**SLC12A7, Uncharacterized protein in Gallus gallus [A0A1D5P9V5]**

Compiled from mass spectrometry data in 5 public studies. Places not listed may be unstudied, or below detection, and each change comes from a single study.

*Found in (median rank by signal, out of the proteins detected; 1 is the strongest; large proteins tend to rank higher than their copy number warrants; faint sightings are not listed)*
- DT40 cells [no. 2900 of 6100 (1 study)]
- bursa of Fabricius (Gallus gallus with Reticuloendotheliosis virus) [no. 3400 of 5600 (1 study)]
- chondrogenic micromass culture [no. 4000 of 5900 (1 study)]
- brain [no. 4100 of 6300 (1 study)]

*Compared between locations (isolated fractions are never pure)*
- migrasomes (collagen) vs cell body [Gallus gallus embryo cells]: 2.3× higher (n=3)